# glyA (Serine hydroxymethyltransferase), Akkermansia muciniphila [B2UM06]

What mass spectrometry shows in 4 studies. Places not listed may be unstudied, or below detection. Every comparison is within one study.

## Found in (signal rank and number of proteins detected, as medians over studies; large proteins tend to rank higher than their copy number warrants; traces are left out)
- cultured cells | #170 of 950 (2 studies, 93 to 240)
- feces (Mus musculus with Bacteroides caecimuris with Akkermansia muciniphila) | #1300 of 3900 (1 study)

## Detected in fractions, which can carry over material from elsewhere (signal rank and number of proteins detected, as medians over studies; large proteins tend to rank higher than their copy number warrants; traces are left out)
- cultured cells, EV-free supernatant | #76 of 1000 (1 study)

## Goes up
- feces of gnotobiotic mice colonized with Bacteroides caecimuris | added Akkermansia muciniphila vs Bacteroides caecimuris alone, in control mice | quantified only in wild type, +Akkermansia (n=6)
- feces of gnotobiotic mice colonized with Bacteroides caecimuris | added Akkermansia muciniphila vs Bacteroides caecimuris alone, in Hsp60-deleted mice | quantified only in Hsp60 deletion, +Akkermansia (n=6)

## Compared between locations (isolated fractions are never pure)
- secreted fractions of Akkermansia muciniphila culture medium | extracellular vesicles vs EV-free supernatant | 71× lower (n=3)